# TG 50:2

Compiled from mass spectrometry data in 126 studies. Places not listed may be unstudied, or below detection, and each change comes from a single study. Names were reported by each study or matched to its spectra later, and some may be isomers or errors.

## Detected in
* blood plasma (Homo sapiens) | 19 studies
* liver (Mus musculus) | 14 studies
* blood plasma (Mus musculus) | 8 studies
* blood serum (Homo sapiens) | 7 studies
* feces (Homo sapiens) | 4 studies
* blood plasma (Rattus norvegicus) | 4 studies
* subcutaneous adipose tissue (Homo sapiens) | 3 studies
* blood serum (Mus musculus) | 3 studies
* kidney (Mus musculus) | 3 studies
* sciatic nerve (Mus musculus) | 3 studies
* breast cancer cell lines (Homo sapiens) | 2 studies
* kidney cancer cell lines (Homo sapiens) | 2 studies
* liver cancer cell lines (Homo sapiens) | 2 studies
* prostate cancer cell lines (Homo sapiens) | 2 studies
* stomach cancer cell lines (Homo sapiens) | 2 studies
* thyroid cancer cells (Homo sapiens) | 2 studies
* urinary tract cancer cells (Homo sapiens) | 2 studies
* visceral adipose tissue (Homo sapiens) | 2 studies
* urine (Homo sapiens) | 2 studies
* Huh-7 Lok cells (Homo sapiens) | 2 studies
* liver (Homo sapiens) | 2 studies
* heart (Mus musculus) | 2 studies
* cecal contents (Mus musculus) | 2 studies
* peritoneal macrophages (Mus musculus) | 2 studies
* bone marrow-derived macrophages (Mus musculus) | 2 studies
* retina (Mus musculus) | 2 studies
* skeletal muscle (Mus musculus) | 2 studies
* cerebral cortex (Mus musculus) | 2 studies
* lung airways (Mus musculus) | 2 studies
* feces (microbial community with Homo sapiens) | 2 studies
* eggs (Aedes albopictus) | 1 study
* bulb (Allium sativum) | 1 study
* blood plasma (Bos taurus) | 1 study
* follicular fluid (Bos taurus) | 1 study
* duodenum (Canis lupus familiaris) | 1 study
* ileum (Canis lupus familiaris) | 1 study
* blood plasma (Canis lupus familiaris) | 1 study
* head (Drosophila melanogaster) | 1 study
* fruit (Fragaria x ananassa) | 1 study
* autonomic ganglia cancer cell lines (Homo sapiens) | 1 study
* biliary tract cancer cell lines (Homo sapiens) | 1 study
* bone cancer cell lines (Homo sapiens) | 1 study
* central nervous system cancer cell lines (Homo sapiens) | 1 study
* endometrium cancer cell lines (Homo sapiens) | 1 study
* haematopoietic and lymphoid cancer cell lines (Homo sapiens) | 1 study
* large intestine cancer cell lines (Homo sapiens) | 1 study
* lung cancer cell lines (Homo sapiens) | 1 study
* esophagus cancer cell lines (Homo sapiens) | 1 study
* ovary cancer cell lines (Homo sapiens) | 1 study
* pancreas cancer cell lines (Homo sapiens) | 1 study
* pleura cancer cell lines (Homo sapiens) | 1 study
* salivary gland cancer cell lines (Homo sapiens) | 1 study
* skin cancer cell lines (Homo sapiens) | 1 study
* soft tissue cancer cell lines (Homo sapiens) | 1 study
* upper aerodigestive tract cancer cell lines (Homo sapiens) | 1 study
* MDA-MB-468 cells (Homo sapiens) | 1 study
* adipocytes (Homo sapiens) | 1 study
* Huh7 cells (Homo sapiens) | 1 study
* GSC 8-11 cells (Homo sapiens) | 1 study
* pancreatic cyst fluid (Homo sapiens) | 1 study
* skeletal muscle (Homo sapiens) | 1 study
* muscle (Homo sapiens) | 1 study
* cerebrospinal fluid (Homo sapiens) | 1 study
* AML cell lines (Homo sapiens) | 1 study
* B-cell ALL cell lines (Homo sapiens) | 1 study
* B-cell lymphoma cell lines (Homo sapiens) | 1 study
* CML cell lines (Homo sapiens) | 1 study
* Ewing sarcoma cell lines (Homo sapiens) | 1 study
* T-cell ALL cell lines (Homo sapiens) | 1 study
* T-cell lymphoma cell lines (Homo sapiens) | 1 study
* bile duct cancer cell lines (Homo sapiens) | 1 study
* chondrosarcoma cell lines (Homo sapiens) | 1 study
* colorectal cancer cell lines (Homo sapiens) | 1 study
* endometrial cancer cell lines (Homo sapiens) | 1 study
* esophageal cancer cell lines (Homo sapiens) | 1 study
* giant cell tumor cells (Homo sapiens) | 1 study
* glioma cells (Homo sapiens) | 1 study
* other leukemia cell lines (Homo sapiens) | 1 study
* NSCLC cell lines (Homo sapiens) | 1 study
* small cell lung cancer cells (Homo sapiens) | 1 study
* Burkitt lymphoma cell lines (Homo sapiens) | 1 study
* diffuse large B-cell lymphoma cell lines (Homo sapiens) | 1 study
* Hodgkin lymphoma cell lines (Homo sapiens) | 1 study
* medulloblastoma cell lines (Homo sapiens) | 1 study
* melanoma cell lines (Homo sapiens) | 1 study
* mesothelioma cell lines (Homo sapiens) | 1 study
* multiple myeloma cells (Homo sapiens) | 1 study
* neuroblastoma cell lines (Homo sapiens) | 1 study
* osteosarcoma cell lines (Homo sapiens) | 1 study
* ovarian cancer cell lines (Homo sapiens) | 1 study
* pancreatic cancer cell lines (Homo sapiens) | 1 study
* soft tissue sarcoma cells (Homo sapiens) | 1 study
* upper aerodigestive cancer cells (Homo sapiens) | 1 study
* K562 cells (Homo sapiens) | 1 study
* tongue (Homo sapiens) | 1 study
* BT-549 cells (Homo sapiens) | 1 study
* CD4+ T cells (Homo sapiens) | 1 study
* breast milk (Homo sapiens) | 1 study
* prostate (Homo sapiens) | 1 study
* 22Rv1 cells (Homo sapiens) | 1 study
* BE(2) cells (Homo sapiens) | 1 study
* CHLA-122 cells (Homo sapiens) | 1 study
* CHLA-15 cells (Homo sapiens) | 1 study
* hepatocytes (Homo sapiens) | 1 study
* HCT116 cells (Homo sapiens) | 1 study
* brain organoids (Homo sapiens) | 1 study
* intestinal lumen (Homo sapiens) | 1 study
* stool (Homo sapiens) | 1 study
* HEK293T cells (Homo sapiens) | 1 study
* thyroid (Homo sapiens) | 1 study
* hippocampus (Homo sapiens) | 1 study
* aortic valve (Homo sapiens) | 1 study
* frontal cortex (Homo sapiens) | 1 study
* Hep3B cells (Homo sapiens) | 1 study
* A549 cells (Homo sapiens) | 1 study
* fruit (Malus domestica) | 1 study
* juvenile whole animal (Metacarcinus magister) | 1 study
* intestine (Mus musculus) | 1 study
* proximal small intestine (Mus musculus) | 1 study
* distal small intestine (Mus musculus) | 1 study
* dorsal root ganglion (Mus musculus) | 1 study
* macrophages (Mus musculus) | 1 study
* epididymal adipose tissue (Mus musculus) | 1 study
* cecum (Mus musculus) | 1 study
* cecum (Mus musculus with Bacteroides thetaiotaomicron) | 1 study
* blood serum (Mus musculus with Toxoplasma gondii) | 1 study
* inguinal adipose tissue (Mus musculus) | 1 study
* perigonadal adipose tissue (Mus musculus) | 1 study
* heart ventricle (Mus musculus) | 1 study
* MC38 tumor (Mus musculus) | 1 study
* visceral adipose tissue (Mus musculus) | 1 study
* liver tumor (Mus musculus) | 1 study
* feces (Mus musculus) | 1 study
* CD4+ T cells (Mus musculus) | 1 study
* portal vein plasma (Mus musculus) | 1 study
* leaf (Ocimum basilicum) | 1 study
* supraspinatus muscle (Rattus norvegicus) | 1 study
* distal colon (Rattus norvegicus) | 1 study
* colon (Rattus norvegicus) | 1 study
* intestinal neoplasm (Rattus norvegicus) | 1 study
* liver (Rattus norvegicus) | 1 study
* blood serum (Rattus norvegicus) | 1 study
* kidney (Rattus norvegicus) | 1 study
* lung (Rattus norvegicus) | 1 study
* brown adipose tissue (Rattus norvegicus) | 1 study
* fruit (Solanum lycopersicum) | 1 study

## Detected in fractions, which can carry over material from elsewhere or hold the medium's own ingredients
* corpus luteum, lipid droplets (Bos taurus) | 1 study
* culture medium (Homo sapiens) | 1 study
* blood plasma, HDL (Homo sapiens) | 1 study
* skeletal muscle, mitochondria (Homo sapiens) | 1 study
* frontal cortex, extracellular vesicles (Homo sapiens) | 1 study
* endothelial cells, extracellular vesicles (Mus musculus) | 1 study
* kidney cortex, mitochondria (Rattus norvegicus) | 1 study
* cultured cells, culture medium (Veillonella parvula) | 1 study

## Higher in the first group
* diabetic (type 1 diabetes) vs non-diabetic, in plasma of 36-week-old non-obese diabetic (NOD) mice: 2.1-fold (n=30)
* diet reversal to 10% fat vs continued high-fat diet, at 24 weeks, in blood plasma of male C57BL/6 mice: 1.5-fold (n=8)
* diet reversal to 10% fat vs continued high-fat diet, both with streptozotocin, at 24 weeks, in blood plasma of male C57BL/6 mice: 2.5-fold (n=9)
* NASH vs normal liver histology, in blood plasma from adult patients undergoing surgery: 1.8-fold (n=20)
* enteral nutrition diet vs omnivore diet, day 5, in blood plasma of healthy adult volunteers: 1.5-fold (n=9)
* lauric acid-rich diet vs normal chow, both with vehicle, in plasma of female mice with experimental autoimmune encephalomyelitis: 1.6-fold (n=9)
* PTEN and TP53 knockout vs wild type, both 1 month old, in human iPSC-derived brain organoids: 1.9-fold (n=5)
* PTEN, TP53, CDKN2A and CDKN2B knockout vs wild type, both 1 month old, in human iPSC-derived brain organoids: 1.9-fold (n=5)
* PTEN and TP53 knockout vs wild type, both 4 months old, in human iPSC-derived brain organoids: 4-fold (n=5)
* PTEN, TP53, CDKN2A and CDKN2B knockout vs wild type, both 4 months old, in human iPSC-derived brain organoids: 2.9-fold (n=5)
* high-fat diet vs control diet, at 16 weeks, in dorsal root ganglia of male C57BL/6 mice: 1.6-fold (n=10)
* vegan diet vs omnivore diet, in stool of healthy adult volunteers: 1.6-fold (n=8)
* outer layer of 3D spheroid vs 2D monolayer, in human HCT 116 colon carcinoma cells: 2.9-fold (n=4)
* infarct region 3 h after ischemia/reperfusion vs sham control, in left ventricle heart tissue of mice: 9-fold (n=6)
* infarct region 24 h after ischemia/reperfusion vs sham control, in left ventricle heart tissue of mice: 2.3-fold (n=6)
* border region 3 h after ischemia/reperfusion vs sham control, in left ventricle heart tissue of mice: 6.2-fold (n=6)
* fatty acid-enriched medium vs untreated, in cultured primary human hepatocytes: 2.1-fold (n=4)
* PFOA vs vehicle, in liver of female humanized PPARa mice: 2.4-fold (n=6)
* PFOA vs vehicle, in liver of male humanized PPARa mice: 5.3-fold (n=5)
* maternal high-fat diet vs maternal control diet, offspring on control diet, in liver of adult male C57BL/6 mice: 4.4-fold (n=5)
* high-fat diet for mother and offspring vs control diet for both, in liver of adult male C57BL/6 mice: 7.8-fold (n=4)

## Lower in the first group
* resistant starch diet vs control starch diet, in blood plasma of rats: 2.4-fold (n=7)
* high-fat diet vs control diet, at 16 weeks, in blood plasma of male C57BL/6 mice: 3.7-fold (n=10)
* high-fat diet vs control diet, at 24 weeks, in blood plasma of male C57BL/6 mice: 1.7-fold (n=8)
* high-fat diet vs low-fat control diet, before meal, in blood plasma of rats fed a high-fat diet vs blood plasma of rats fed a low-fat control diet: 2-fold (n=10)
* myriocin vs no myriocin, both on trans-unsaturated high-fat diet, in blood plasma of Ldlr-/- mice fed a high-fat diet enriched in trans unsaturated fatty acids: 1.6-fold (n=10)
* alkylglycerol diet vs standard chow, in dilated cardiomyopathy, in blood plasma of 26-week-old male mice: 1.7-fold (n=8)
* fasted vs fed in TgL mice after tamoxifen, in serum of adult mice: 1.7-fold (n=4)
* eleostearic acid (25 µM, 8 h) vs vehicle, both with non-targeting siRNA, in human BT-549 breast cancer cells: 1.6-fold (n=3)
* diet reversal to 10% fat vs continued high-fat diet, at 24 weeks, in dorsal root ganglia of male C57BL/6 mice: 1.9-fold (n=10)
* alkylglycerol diet vs standard chow, in non-transgenic mice, in ventricles of 26-week-old female mice: 1.9-fold (n=11)
* alkylglycerol diet vs standard chow, in dilated cardiomyopathy, in ventricles of 26-week-old male mice: 1.6-fold (n=8)
* aged (112 weeks) vs young (8 weeks), in liver of male C57BL/6J mice: 2.2-fold (n=5)
* high fat diet vs low fat diet, both with vehicle, in liver of adult male C57BL/6J mice: 1.7-fold (n=12)
* macrophage Hif1a knockout vs wild type, maternal high-fat diet and control diet for offspring, in liver of adult male C57BL/6 mice: 4.3-fold (n=5)
* myriocin vs no myriocin, both on cis-fatty-acid high-fat diet, in liver of Ldlr-/- mice: 1.7-fold (n=10)
* aged (112 weeks) vs young (8 weeks), in femoral muscle of male C57BL/6J mice: 1.5-fold (n=5)

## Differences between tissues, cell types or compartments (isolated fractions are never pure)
* bone marrow-derived macrophages vs resident peritoneal macrophages, in Mus musculus: 6-fold lower (n=6)
* liver vs pancreas cancer cell lines, in Homo sapiens: 2.1-fold higher (n=25)